# Rattus norvegicus Adcy5 – Adenylate cyclase type 5

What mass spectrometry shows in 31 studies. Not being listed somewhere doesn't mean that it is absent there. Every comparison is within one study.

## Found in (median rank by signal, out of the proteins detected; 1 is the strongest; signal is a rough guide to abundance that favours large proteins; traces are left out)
- nucleus accumbens [rank 810 of 5900 (2 studies, 690 to 920)]
- hippocampus [rank 2300 of 8000 (3 studies, 2200 to 3400)]
- brain [rank 1600 of 3300 (5 studies, 910 to 2300)]
- testis [rank 1500 of 2800 (1 study)]
- cerebral cortex [rank 1900 of 3900 (1 study)]
- frontal cortex [rank 2500 of 5800 (2 studies, 2200 to 2900)]
- medial prefrontal cortex [rank 2300 of 4500 (1 study)]
- kidney [rank 1900 of 2700 (1 study)]
- cerebellum molecular layer [rank 2600 of 5100 (1 study)]
- medial amygdala [rank 2500 of 4500 (1 study)]
- lateral septum [rank 2500 of 3800 (1 study)]
- cerebellar white matter [rank 2900 of 4900 (1 study)]
- heart left ventricle [rank 2600 of 3900 (1 study)]
- right ventricle [rank 3100 of 5300 (1 study)]
- heart [rank 2900 of 4600 (5 studies, 1800 to 3100)]
- spinal cord [rank 3000 of 4600 (2 studies, 2000 to 4000)]
- neurointermediate lobe of pituitary [rank 3900 of 7400 (2 studies, 2800 to 4900)]
- right atrium [rank 3500 of 5700 (1 study)]
- left atrium [rank 3500 of 5600 (1 study)]
- left ventricle [rank 3500 of 5400 (1 study)]

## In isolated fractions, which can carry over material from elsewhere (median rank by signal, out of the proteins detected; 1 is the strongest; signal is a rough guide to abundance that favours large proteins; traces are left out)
- striatum, membranes [rank 310 of 2400 (1 study)]

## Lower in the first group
- Rbm20 knockout vs wild type [ventricular heart tissue of 3-week-old rats]: 1.5-fold (n=8)
- Tbx18 transduction vs GFP transduction [neonatal rat ventricular myocytes in culture]: 1.6-fold (n=5)

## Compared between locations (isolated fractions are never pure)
- synaptic vesicle fraction vs synaptosome fraction [Rattus norvegicus brain]: 5.6-fold lower (n=3)
- liver vs brain [Rattus norvegicus]: quantified only in brain (n=8, technical repeats)